# crygm2d13 (Crystallin, gamma M2d13), Danio rerio

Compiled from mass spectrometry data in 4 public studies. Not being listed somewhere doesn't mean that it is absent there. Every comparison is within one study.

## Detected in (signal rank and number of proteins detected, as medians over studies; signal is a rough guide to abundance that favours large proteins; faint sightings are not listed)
- larva  no. 70 of 6000 (1 study)
- embryo  no. 430 of 7700 (1 study)

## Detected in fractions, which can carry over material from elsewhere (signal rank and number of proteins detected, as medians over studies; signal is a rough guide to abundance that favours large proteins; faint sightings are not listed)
- lens, nucleus  no. 52 of 1500 (1 study)

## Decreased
- deyolked whole zebrafish larvae | eif2b3 knockout vs wild type | 2.7× (n=3)

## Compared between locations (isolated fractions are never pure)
- lens of adult wild-type AB zebrafish | lens nucleus vs lens cortex | 53× higher (n=3)